A0ABI7X9J1 (Enoyl-CoA hydratase, mitochondrial), Felis catus

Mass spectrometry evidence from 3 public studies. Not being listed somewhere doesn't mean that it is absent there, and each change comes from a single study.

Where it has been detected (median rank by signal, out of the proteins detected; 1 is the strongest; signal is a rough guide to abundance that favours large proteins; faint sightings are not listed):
renal cortex  #40 of 2600 (1 study)
renal medulla  #81 of 2400 (1 study)
brain  #79 of 1300 (1 study)

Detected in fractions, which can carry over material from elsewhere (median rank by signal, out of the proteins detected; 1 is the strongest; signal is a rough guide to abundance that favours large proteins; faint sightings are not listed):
kidney, amyloid fibril extract  #98 of 390 (1 study)